**Style cell-cycle inhibitor 1 (SCI1) in Arabidopsis thaliana**

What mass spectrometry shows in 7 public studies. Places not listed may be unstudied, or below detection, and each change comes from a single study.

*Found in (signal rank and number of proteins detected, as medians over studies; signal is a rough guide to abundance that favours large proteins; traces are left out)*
seedling — #3100 of 6800 (1 study)
whole plant — #4400 of 10000 (1 study)

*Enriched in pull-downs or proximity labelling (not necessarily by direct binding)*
anti-GFP pull-downs from nuclear extracts of induced inflorescences of Arabidopsis thaliana pSPL:SPL-GFP pAP1:AP1-GR ap1 cal plants at 9 days after induction vs nuclear extracts of induced inflorescences of Arabidopsis thaliana pSPL:SPL-GFP pAP1:AP1-GR ap1 cal plants at 9 days after induction | SPL-GFP anti-GFP pull-down vs input | 8.7-fold (n=4)
anti-GFP pull-downs from 5-day-old Arabidopsis thaliana seedlings | TML-AP-2μ-linker-GFP pull-down vs Col-0 control pull-down | 2.6-fold (n=3)
streptavidin pull-downs from 10-day-old Arabidopsis thaliana seedlings | ACINUS-TurboID vs TurboID-YFP control | 5.4-fold (n=3)
streptavidin pull-downs from biotin-treated Arabidopsis thaliana seedlings expressing TurboID fusions | RSB-TurboID pull-down vs YFP-TurboID control | 2.7-fold (n=3)
streptavidin pull-downs from 7-day-old Arabidopsis thaliana seedlings expressing TurboID-Venus-ROP6 vs streptavidin pull-downs from 7-day-old Arabidopsis thaliana seedlings expressing TurboID-YFP | TurboID-ROP6 pull-down vs TurboID-YFP alone, both IAA-treated | 27-fold (n=3)